Ccp110, Centriolar coiled-coil protein of 110 kDa, Mus musculus [Q7TSH4]

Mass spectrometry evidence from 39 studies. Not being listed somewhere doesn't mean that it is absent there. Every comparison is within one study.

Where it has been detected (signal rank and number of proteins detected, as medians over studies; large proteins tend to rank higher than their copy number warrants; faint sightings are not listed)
- spinal cord: #1900 of 6900 (1 study)
- spermatocytes: #2800 of 7000 (1 study)
- round spermatids: #2800 of 7000 (1 study)
- dentate gyrus: #2600 of 4700 (1 study)
- CD8 T cells: #3600 of 7400 (2 studies, 2800 to 4500)
- Hepa 1-6 cells: #4000 of 7800 (1 study)
- gonadal white adipocytes: #4100 of 7600 (1 study)
- dorsal root ganglion: #4600 of 8800 (2 studies, 4500 to 4800)
- testis: #4900 of 9600 (2 studies, 4200 to 5700)
- cortical neurons: #4700 of 8600 (1 study)
- spermatogonia: #4400 of 7300 (1 study)
- hippocampus: #4100 of 6300 (2 studies, 3000 to 5100)
- striatum: #4900 of 8300 (2 studies, 4000 to 5700)
- brain: #5100 of 8900 (4 studies, 4200 to 5600)
- forebrain: #4800 of 7600 (1 study)
- thalamus: #5200 of 8800 (1 study)
- ML-1 cells: #4900 of 7000 (1 study)
- MIN6 cells: #5500 of 8300 (1 study)
- cerebral cortex: #5600 of 8600 (1 study)
- liver: #6900 of 11000 (1 study)
- lung: #6800 of 9700 (1 study)

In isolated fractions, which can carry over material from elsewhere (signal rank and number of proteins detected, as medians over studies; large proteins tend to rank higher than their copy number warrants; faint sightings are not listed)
- brain and spinal cord, myelin: #380 of 4400 (1 study)

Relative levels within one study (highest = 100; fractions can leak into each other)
- fractions of neural stem cells: cytosol 100, whole 66, nucleus 43

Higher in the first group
- CD3/CD28 stimulation for 48 h vs not stimulated, Foxk1 knockout [CD8+ T cells from wild-type mice]: 1.7-fold (n=4)
- LB100 vs control shRNA without drug, both after 3 h telomere uncapping at 37 °C [TRF2ts Trf2-/-;p53-/- mouse embryonic fibroblasts]: 1.6-fold (n=3)
- early pachytene vs zygotene spermatocytes [sorted male germ cells from mouse testis]: 1.6-fold (n=3)

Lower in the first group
- lysolecithin lesion at 14 dpi vs no injection [corpus callosum of mice]: quantified only in 0 dpi control (n=5)
- IgE and IL-33 vs untreated [cultured primary mouse mast cells]: 1.6-fold (n=4)
- IL-4 and IL-33 vs untreated [cultured primary mouse mast cells]: 2.1-fold (n=4)
- IgE, IL-4 and IL-33 vs untreated [cultured primary mouse mast cells]: 2.8-fold (n=4)
- round spermatids vs late diplotene spermatocytes [sorted male germ cells from mouse testis]: 1.8-fold (n=3)

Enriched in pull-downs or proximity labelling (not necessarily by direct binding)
- TUBA4A pull-down vs GFP alone [affinity pull-downs from cultured mouse cells]: 340-fold (n=8)
- FLAG-Eif4a2 PTC pull-down vs empty FLAG vector [anti-FLAG pull-downs from Eif4a2-knockout mouse embryonic stem cells]: quantified only in Eif4a2 PTC (n=3)
- HA-FLAG-CCNF pull-down vs HA-FLAG-TBC1D7 pull-down [anti-HA pull-downs from mouse N2a cells stably expressing HA-FLAG-tagged proteins]: quantified only in CCNF bait (n=3)

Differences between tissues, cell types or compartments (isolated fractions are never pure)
- oligodendrocyte nuclei vs neuronal nuclei [Mus musculus nucleus]: 3.1-fold higher (n=4)
- nucleus vs cytosol [mouse neural stem cells]: 2.3-fold lower (n=4)

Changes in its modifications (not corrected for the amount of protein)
- S129 phosphorylation (Q7TSH4): EPO vs untreated, wild-type JAK2 [mouse Ba/F3 pro-B cells expressing JAK2]: 1.8-fold higher (n=4)
- S129 phosphorylation (Q7TSH4): ruxolitinib and EPO vs EPO alone, wild-type JAK2 [mouse Ba/F3 pro-B cells expressing JAK2]: 2-fold lower (n=4)
- S129 phosphorylation (Q7TSH4): quizartinib (24 h) vs untreated [mouse Ba/F3 cells expressing FLT3-ITD with the insertion in the juxtamembrane domain]: 2.1-fold lower (n=4)
- S253 phosphorylation (Q7TSH4): Ybx1 shRNA knockdown vs non-targeting shRNA [mouse Ba/F3 pro-B cells expressing JAK2 V617F]: 2.5-fold lower (n=4)
- S426 phosphorylation (Q7TSH4): pilocarpine-induced status epilepticus vs mock treatment, both 4 h after, diazepam given to both [hippocampus of adult male C57BL/6N mice]: 1.5-fold higher (n=4)
- S593 phosphorylation (Q7TSH4): Ybx1 shRNA knockdown vs non-targeting shRNA [mouse Ba/F3 pro-B cells expressing JAK2 V617F]: 1.7-fold lower (n=4)